**LOC100192580 Eukaryotic translation initiation factor 3 subunit G in Zea mays [B4FBV8]**

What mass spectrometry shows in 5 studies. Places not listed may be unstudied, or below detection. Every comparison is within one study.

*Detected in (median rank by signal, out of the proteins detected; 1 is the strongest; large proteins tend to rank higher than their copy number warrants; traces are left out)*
root	rank 980 of 2200 (3 studies, 400 to 1100)
leaf	rank 950 of 1500 (1 study)

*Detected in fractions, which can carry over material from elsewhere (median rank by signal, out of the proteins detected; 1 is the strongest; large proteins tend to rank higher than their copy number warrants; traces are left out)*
root, soluble fraction	rank 240 of 1100 (1 study)

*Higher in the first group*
PEG osmotic stress vs control in tolerant line [leaves of popcorn maize seedlings of the osmotic-tolerant inbred line 1824-2]: 2.9x (n=3)
PEG osmotic stress vs control in sensitive line [leaves of popcorn maize seedlings of the osmotic-sensitive inbred line 1877-3]: 2.1x (n=3)